TGGT1_231970 – pre-mRNA processing splicing factor PRP8 in Toxoplasma gondii

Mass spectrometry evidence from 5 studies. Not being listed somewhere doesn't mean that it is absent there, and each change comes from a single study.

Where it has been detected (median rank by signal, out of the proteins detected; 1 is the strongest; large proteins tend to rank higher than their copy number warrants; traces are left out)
- tachyzoites | #260 of 4400 (3 studies, 54 to 360)
- cultured cells | #300 of 2600 (1 study)

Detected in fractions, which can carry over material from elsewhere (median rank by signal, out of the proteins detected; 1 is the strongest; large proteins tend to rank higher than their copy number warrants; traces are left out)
- tachyzoites, cytoskeleton | #250 of 980 (1 study)